Title: Sus scrofa Histone acetyltransferase type B catalytic subunit (HAT1)

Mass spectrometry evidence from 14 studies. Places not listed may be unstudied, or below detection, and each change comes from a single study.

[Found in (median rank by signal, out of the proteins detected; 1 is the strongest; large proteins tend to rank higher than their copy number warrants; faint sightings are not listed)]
- pancreatic ductal organoids [no. 1600 of 8300 (1 study)]
- stomach fundus [no. 890 of 2400 (1 study)]
- liver [no. 1500 of 5600 (1 study)]
- artery [no. 1200 of 2100 (1 study)]
- ileum [no. 1600 of 3300 (1 study)]
- anterior pituitary cells [no. 2200 of 6400 (1 study)]
- IPEC-J2 cells [no. 1300 of 2000 (1 study)]
- peripheral blood mononuclear cells [no. 1600 of 2800 (1 study)]
- granulosa cells [no. 1900 of 3700 (2 studies, 1800 to 2100)]
- pancreas [no. 2700 of 6500 (2 studies, 930 to 4400)]
- endometrium [no. 2600 of 5100 (1 study)]
- lung [no. 3300 of 6100 (1 study)]
- left atrium [no. 3500 of 5200 (1 study)]

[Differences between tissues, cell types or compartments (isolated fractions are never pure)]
- jejunum vs proximal colon, in gastrointestinal mucus of adult pig: 1.7-fold lower (n=3)